Lysosomal proteins in human K562 cells with ATP6V1E1 knockdown versus non-targeting control (rows 1–161 of 2256)

ATP6V1E1 encodes the E subunit of the V1 domain of the vacuolar H+-ATPase, the pump that acidifies lysosomes. It was silenced by CRISPRi with dCas9-KRAB in K562 leukemia cells. Lysosomes were then immunopurified by Lyso-IP and extracted whole in RIPA buffer.

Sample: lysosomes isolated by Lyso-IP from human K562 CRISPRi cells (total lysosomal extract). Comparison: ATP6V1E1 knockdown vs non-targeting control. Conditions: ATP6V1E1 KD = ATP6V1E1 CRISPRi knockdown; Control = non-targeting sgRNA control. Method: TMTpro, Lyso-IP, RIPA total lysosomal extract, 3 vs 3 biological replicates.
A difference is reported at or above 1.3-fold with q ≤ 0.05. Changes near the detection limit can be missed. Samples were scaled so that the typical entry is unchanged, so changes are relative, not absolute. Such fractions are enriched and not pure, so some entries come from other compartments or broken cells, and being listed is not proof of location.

Of 3735 proteins tested, 1160 were higher and 1096 lower in “ATP6V1E1 KD” than in “Control”.

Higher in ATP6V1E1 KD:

| gene name | protein id | description | factor | same direction in |
| --- | --- | --- | --- | --- |
| HGFAC | Q04756 | Hepatocyte growth factor activator serine protease | 21-fold | 3/3 |
| SQSTM1 | Q13501 | Sequestosome-1 | 16-fold | 3/3 |
| NCOA4 | Q13772 | Nuclear receptor coactivator 4 | 14-fold | 3/3 |
| VLDLR | P98155 | Very low-density lipoprotein receptor | 13-fold | 3/3 |
| TIMP1 | P01033 | Metalloproteinase inhibitor 1 | 12-fold | 3/3 |
| LDLR | P01130 | Low-density lipoprotein receptor | 11-fold | 3/3 |
| TMEM248 | Q9NWD8 | Transmembrane protein 248 | 11-fold | 3/3 |
| HMGCS1 | Q01581 | Hydroxymethylglutaryl-CoA synthase, cytoplasmic | 11-fold | 3/3 |
| APP | P05067 | Amyloid-beta precursor protein | 9.7-fold | 3/3 |
| MTMR4 | Q9NYA4 | Phosphatidylinositol-3,5-bisphosphate 3-phosphatase MTMR4 | 9.3-fold | 3/3 |
| IL6ST | P40189 | Interleukin-6 receptor subunit beta | 9.3-fold | 3/3 |
| TAX1BP1 | Q86VP1 | Tax1-binding protein 1 | 9.2-fold | 3/3 |
| NMU | P48645 | Neuromedin-U | 9-fold | 3/3 |
| GABARAPL2 | P60520 | Gamma-aminobutyric acid receptor-associated protein-like 2 | 8.9-fold | 3/3 |
| TNIP1 | Q15025 | TNFAIP3-interacting protein 1 | 8.8-fold | 3/3 |
| APLP2 | Q06481 | Amyloid beta precursor like protein 2 | 8.7-fold | 3/3 |
| ITM2A | O43736 | Integral membrane protein 2A | 8.2-fold | 3/3 |
| CALCOCO1 | Q9P1Z2 | Calcium-binding and coiled-coil domain-containing protein 1 | 7.6-fold | 3/3 |
| MFGE8 | Q08431 | Lactadherin | 7.4-fold | 3/3 |
| TFRC | P02786 | Transferrin receptor protein 1 | 7.3-fold | 3/3 |
| TNFSF9 | P41273 | Tumor necrosis factor ligand superfamily member 9 | 7.1-fold | 3/3 |
| GABARAPL1 | Q9H0R8 | Gamma-aminobutyric acid receptor-associated protein-like 1 | 7-fold | 3/3 |
| GABARAP | O95166 | Gamma-aminobutyric acid receptor-associated protein | 7-fold | 3/3 |
| MAP1LC3B2 | A6NCE7 | Microtubule-associated protein 1 light chain 3 beta 2 | 6.9-fold | 3/3 |
| ECM1 | Q16610 | Extracellular matrix protein 1 | 6.5-fold | 3/3 |
| TMEM59 | Q9BXS4 | Transmembrane protein 59 | 6.4-fold | 3/3 |
| TIMP3 | P35625 | Metalloproteinase inhibitor 3 | 6.4-fold | 3/3 |
| LRP8 | Q14114 | Low-density lipoprotein receptor-related protein 8 | 6.3-fold | 3/3 |
| NBR1 | Q14596 | Next to BRCA1 gene 1 protein | 6.3-fold | 3/3 |
| NRROS | Q86YC3 | Transforming growth factor beta activator LRRC33 | 6.1-fold | 3/3 |
| OPTN | Q96CV9 | Optineurin | 6-fold | 3/3 |
| DNM1L | O00429 | Dynamin-1-like protein | 6-fold | 3/3 |
| COCH | O43405 | Cochlin | 5.9-fold | 3/3 |
| SDC4 | P31431 | Syndecan-4 | 5.7-fold | 3/3 |
| CCPG1 | Q9ULG6 | Cell cycle progression protein 1 | 5.7-fold | 3/3 |
| EIF4EBP1 | Q13541 | Eukaryotic translation initiation factor 4E-binding protein 1 | 5.7-fold | 3/3 |
| CALCOCO2 | Q13137 | Calcium-binding and coiled-coil domain-containing protein 2 | 5.6-fold | 3/3 |
| FUT1 | P19526 | Galactoside alpha-(1,2)-fucosyltransferase 1 | 5.5-fold | 3/3 |
| EPCAM | P16422 | Epithelial cell adhesion molecule | 5.5-fold | 3/3 |
| APOE | P02649 | Apolipoprotein E | 5.5-fold | 3/3 |
| GLT8D1 | Q68CQ7 | Glycosyltransferase 8 domain-containing protein 1 | 5.3-fold | 3/3 |
| SCG3 | Q8WXD2 | Secretogranin-3 | 5.3-fold | 3/3 |
| LRG1 | P02750 | Leucine-rich alpha-2-glycoprotein | 5.3-fold | 3/3 |
| KEAP1 | Q14145 | Kelch-like ECH-associated protein 1 | 5.2-fold | 3/3 |
| AGRN | O00468 | Agrin | 5-fold | 3/3 |
| LAPTM5 | Q13571 | Lysosomal-associated transmembrane protein 5 | 5-fold | 3/3 |
| MICA | Q29983 | MHC class I polypeptide-related sequence A | 4.9-fold | 3/3 |
| AKAP11 | Q9UKA4 | A-kinase anchor protein 11 | 4.8-fold | 3/3 |
| SRGN | P10124 | Serglycin | 4.8-fold | 3/3 |
| CFH | P08603 | Complement factor H | 4.8-fold | 3/3 |
| ACAT2 | Q9BWD1 | Acetyl-CoA acetyltransferase, cytosolic | 4.8-fold | 3/3 |
| LPL | P06858 | Lipoprotein lipase | 4.8-fold | 3/3 |
| CD46 | P15529 | Membrane cofactor protein | 4.7-fold | 3/3 |
| DGCR2 | P98153 | Integral membrane protein DGCR2/IDD | 4.6-fold | 3/3 |
| MDK | P21741 | Midkine | 4.6-fold | 3/3 |
| SEMA4C | Q9C0C4 | Semaphorin-4C | 4.6-fold | 3/3 |
| MACO1 | Q8N5G2 | Macoilin | 4.6-fold | 3/3 |
| ITM2B | Q9Y287 | Integral membrane protein 2B | 4.6-fold | 3/3 |
| GDF15 | Q99988 | Growth/differentiation factor 15 | 4.5-fold | 3/3 |
| ALDOC | P09972 | Fructose-bisphosphate aldolase C | 4.5-fold | 3/3 |
| GINM1 | Q9NU53 | Glycoprotein integral membrane protein 1 | 4.5-fold | 3/3 |
| MRAP2 | Q96G30 | Melanocortin-2 receptor accessory protein 2 | 4.5-fold | 3/3 |
| LTBP1 | Q14766 | Latent-transforming growth factor beta-binding protein 1 | 4.5-fold | 3/3 |
| TNFRSF1A | P19438 | Tumor necrosis factor receptor superfamily member 1A | 4.5-fold | 3/3 |
| SLC4A2 | P04920 | Anion exchange protein 2 | 4.4-fold | 3/3 |
| MSMO1 | Q15800 | Methylsterol monooxygenase 1 | 4.4-fold | 3/3 |
| FDFT1 | P37268 | Squalene synthase | 4.4-fold | 3/3 |
| HEPH | Q9BQS7 | Hephaestin | 4.4-fold | 3/3 |
| IRGQ | Q8WZA9 | Immunity-related GTPase family Q protein | 4.3-fold | 3/3 |
| LAPTM4B | Q86VI4 | Lysosomal-associated transmembrane protein 4B | 4.3-fold | 3/3 |
| ADAM9 | Q13443 | Disintegrin and metalloproteinase domain-containing protein 9 | 4.2-fold | 3/3 |
| SEMA7A | O75326 | Semaphorin-7A | 4.2-fold | 3/3 |
| ITM2C | Q9NQX7 | Integral membrane protein 2C | 4.2-fold | 3/3 |
| QSOX1 | O00391 | Sulfhydryl oxidase 1 | 4.1-fold | 3/3 |
| GORASP2 | Q9H8Y8 | Golgi reassembly-stacking protein 2 | 4.1-fold | 3/3 |
| ADAMTSL4 | Q6UY14 | ADAMTS-like protein 4 | 4.1-fold | 3/3 |
| LEPR | P48357 | Leptin receptor | 4.1-fold | 3/3 |
| TMEM98 | Q9Y2Y6 | Transmembrane protein 98 | 3.9-fold | 3/3 |
| AREG | P15514 | Amphiregulin | 3.9-fold | 3/3 |
| IL10RB | Q08334 | Interleukin-10 receptor subunit beta | 3.8-fold | 3/3 |
| TMEM50A | O95807 | Transmembrane protein 50A | 3.8-fold | 3/3 |

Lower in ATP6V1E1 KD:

| gene | protein id | description | factor | same direction in |
| --- | --- | --- | --- | --- |
| ZCCHC17 | Q9NP64 | Zinc finger CCHC domain-containing protein 17 | 23-fold | 3/3 |
| VIM | P08670 | Vimentin | 12-fold | 3/3 |
| ATP6V1E1 | P36543 | V-type proton ATPase subunit E 1 | 12-fold | 3/3 |
| ATP6V1G1 | O75348 | V-type proton ATPase subunit G 1 | 12-fold | 3/3 |
| CTSH | P09668 | Pro-cathepsin H | 8.8-fold | 3/3 |
| ATP6V1C1 | P21283 | V-type proton ATPase subunit C 1 | 8.6-fold | 3/3 |
| CTSZ | Q9UBR2 | Cathepsin Z | 7.7-fold | 3/3 |
| CTSS | P25774 | Cathepsin S | 6.6-fold | 3/3 |
| LGMN | Q99538 | Legumain | 6.5-fold | 3/3 |
| RNASET2 | O00584 | Ribonuclease T2 | 6.1-fold | 3/3 |
| PPT1 | P50897 | Palmitoyl-protein thioesterase 1 | 6.1-fold | 3/3 |
| CTSB | P07858 | Cathepsin B | 6-fold | 3/3 |
| IFI30 | P13284 | Gamma-interferon-inducible lysosomal thiol reductase | 5.9-fold | 3/3 |
| ATP6V1D | Q9Y5K8 | V-type proton ATPase subunit D | 5.6-fold | 3/3 |
| GLA | P06280 | Alpha-galactosidase A | 5.5-fold | 3/3 |
| ATP6V1H | Q9UI12 | V-type proton ATPase subunit H | 5.5-fold | 3/3 |
| SREK1IP1 | Q8N9Q2 | Protein SREK1IP1 | 5.4-fold | 3/3 |
| ATP6V1A | P38606 | V-type proton ATPase catalytic subunit A | 5.2-fold | 3/3 |
| GM2A | P17900 | Ganglioside GM2 activator | 5.2-fold | 3/3 |
| PLEC | Q15149 | Plectin | 5-fold | 3/3 |
| NPC2 | P61916 | NPC intracellular cholesterol transporter 2 | 4.9-fold | 3/3 |
| GNL3 | Q9BVP2 | Guanine nucleotide-binding protein-like 3 | 4.9-fold | 3/3 |
| FUCA1 | P04066 | Tissue alpha-L-fucosidase | 4.8-fold | 3/3 |
| ATP6V1B2 | P21281 | V-type proton ATPase subunit B, brain isoform | 4.8-fold | 3/3 |
| CTSL | P07711 | Procathepsin L | 4.7-fold | 3/3 |
| TOP2A | P11388 | DNA topoisomerase 2-alpha | 4.6-fold | 3/3 |
| H2BC20P | Q6DN03 | Putative histone H2B type 2-C | 4.6-fold | 3/3 |
| AGA | P20933 | N(4)-(beta-N-acetylglucosaminyl)-L-asparaginase | 4.5-fold | 3/3 |
| H3-4 | Q16695 | Histone H3.1t | 4.5-fold | 3/3 |
| DPP7 | Q9UHL4 | Dipeptidyl peptidase 2 | 4.5-fold | 3/3 |
| ATP6V1B1 | P15313 | V-type proton ATPase subunit B, kidney isoform | 4.4-fold | 3/3 |
| FTSJ3 | Q8IY81 | pre-rRNA 2'-O-ribose RNA methyltransferase FTSJ3 | 4.4-fold | 3/3 |
| NAGA | P17050 | Alpha-N-acetylgalactosaminidase | 4.4-fold | 3/3 |
| H2BC1 | Q96A08 | Histone H2B type 1-A | 4.4-fold | 3/3 |
| H4C1 | P62805 | Histone H4 | 4.4-fold | 3/3 |
| H1-3 | P16402 | Histone H1.3 | 4.4-fold | 3/3 |
| TPP1 | O14773 | Tripeptidyl-peptidase 1 | 4.4-fold | 3/3 |
| GGH | Q92820 | Gamma-glutamyl hydrolase | 4.3-fold | 3/3 |
| H2BC14 | Q99879 | Histone H2B type 1-M | 4.3-fold | 3/3 |
| TMEM192 | Q8IY95 | Transmembrane protein 192 | 4.2-fold | 3/3 |
| FBXL6 | Q8N531 | F-box/LRR-repeat protein 6 | 4.2-fold | 3/3 |
| TOP2B | Q02880 | DNA topoisomerase 2-beta | 4.2-fold | 3/3 |
| PPP1R9A | Q9ULJ8 | Neurabin-1 | 4.2-fold | 3/3 |
| POC1A | Q8NBT0 | POC1 centriolar protein homolog A | 4.2-fold | 3/3 |
| NAGLU | P54802 | Alpha-N-acetylglucosaminidase | 4.1-fold | 3/3 |
| PARP1 | P09874 | Poly [ADP-ribose] polymerase 1 | 4.1-fold | 3/3 |
| H2AX | P16104 | Histone H2AX | 4-fold | 3/3 |
| IDUA | P35475 | Alpha-L-iduronidase | 4-fold | 3/3 |
| EPB41L2 | O43491 | Band 4.1-like protein 2 | 4-fold | 3/3 |
| MMTAG2 | Q9BU76 | Multiple myeloma tumor-associated protein 2 | 4-fold | 3/3 |
| NOC2L | Q9Y3T9 | Nucleolar complex protein 2 homolog | 3.9-fold | 3/3 |
| CTSC | P53634 | Dipeptidyl peptidase 1 | 3.9-fold | 3/3 |
| SPTBN1 | Q01082 | Spectrin beta chain, non-erythrocytic 1 | 3.9-fold | 3/3 |
| NKAPD1 | Q6ZUT1 | Uncharacterized protein NKAPD1 | 3.9-fold | 3/3 |
| CWF19L2 | Q2TBE0 | CWF19-like protein 2 | 3.9-fold | 3/3 |
| SGSH | P51688 | N-sulphoglucosamine sulphohydrolase | 3.9-fold | 3/3 |
| FAM133A | Q8N9E0 | Protein FAM133A | 3.8-fold | 3/3 |
| LUZP1 | Q86V48 | Leucine zipper protein 1 | 3.8-fold | 3/3 |
| HEXA | P06865 | Beta-hexosaminidase subunit alpha | 3.8-fold | 3/3 |
| FUCA2 | Q9BTY2 | Plasma alpha-L-fucosidase | 3.8-fold | 3/3 |
| RBM17 | Q96I25 | Splicing factor 45 | 3.8-fold | 3/3 |
| MPRIP | Q6WCQ1 | Myosin phosphatase Rho-interacting protein | 3.8-fold | 3/3 |
| PPT2 | Q9UMR5 | Lysosomal thioesterase PPT2 | 3.8-fold | 3/3 |
| RBM39 | Q14498 | RNA-binding protein 39 | 3.7-fold | 3/3 |
| SCPEP1 | Q9HB40 | Retinoid-inducible serine carboxypeptidase | 3.7-fold | 3/3 |
| PLA2G15 | Q8NCC3 | Lysosomal phospholipase A and acyltransferase | 3.7-fold | 3/3 |
| NOP14 | P78316 | Nucleolar protein 14 | 3.7-fold | 3/3 |
| CTBS | Q01459 | Di-N-acetylchitobiase | 3.7-fold | 3/3 |
| ARL6IP4 | Q66PJ3 | ADP-ribosylation factor-like protein 6-interacting protein 4 | 3.7-fold | 3/3 |
| GALC | P54803 | Galactocerebrosidase | 3.7-fold | 3/3 |
| ARSB | P15848 | Arylsulfatase B | 3.7-fold | 3/3 |
| PRCP | P42785 | Lysosomal Pro-X carboxypeptidase | 3.6-fold | 3/3 |
| MYO18A | Q92614 | Unconventional myosin-XVIIIa | 3.6-fold | 3/3 |
| ARSK | Q6UWY0 | Arylsulfatase K | 3.6-fold | 3/3 |
| GLB1 | P16278 | Beta-galactosidase | 3.6-fold | 3/3 |
| ASAH1 | Q13510 | Acid ceramidase | 3.6-fold | 3/3 |
| SIAE | Q9HAT2 | Sialate O-acetylesterase | 3.6-fold | 3/3 |
| PPP1R9B | Q96SB3 | Neurabin-2 | 3.6-fold | 3/3 |
| H2AZ1 | P0C0S5 | Histone H2A.Z | 3.5-fold | 3/3 |
| ITPKA | P23677 | Inositol-trisphosphate 3-kinase A | 3.5-fold | 3/3 |

The targeted subunit and other V1 subunits (C1, D, G1, H, A, B2) are much lower, as are acid hydrolases such as cathepsins, legumain and PPT1, and the cholesterol transporter NPC2. Loss of acidification is known to impair hydrolase delivery and activation. Autophagy receptors and ATG8-family proteins (SQSTM1, NCOA4, TAX1BP1, NBR1, GABARAPs, LC3B) and endocytic receptors (LDLR, VLDLR, TFRC) are higher, consistent with blocked lysosomal degradation; because so many proteins shift, part of the difference may reflect a change in the organelles captured.